== cwf-19L1, CWF19-like protein 1 homolog in Caenorhabditis elegans ==

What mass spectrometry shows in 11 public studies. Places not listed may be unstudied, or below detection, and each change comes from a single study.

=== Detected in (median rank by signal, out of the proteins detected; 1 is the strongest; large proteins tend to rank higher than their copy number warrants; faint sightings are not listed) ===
- embryo  #1200 of 1900 (1 study)
- young adult  #2900 of 4900 (1 study)
- whole organism  #3000 of 5100 (3 studies, 1900 to 3100)
- whole body  #3200 of 5200 (4 studies, 550 to 3600)
- whole animal  #3500 of 6000 (1 study)
- L4 larva  #3700 of 6000 (1 study)

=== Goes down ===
- soluble fraction of lysate from non-synchronized hsp-17 deletion Caenorhabditis elegans heated at 37 °C; added Sip1 vs no added chaperone: 1.9× (n=4)

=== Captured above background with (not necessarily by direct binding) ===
- antiserum co-immunoprecipitations from lysate of mixed-stage Caenorhabditis elegans worms; Hsp16.2 pull-down vs pre-immune serum control, at 37 °C: quantified only in Hsp16.2 37 °C (n=3)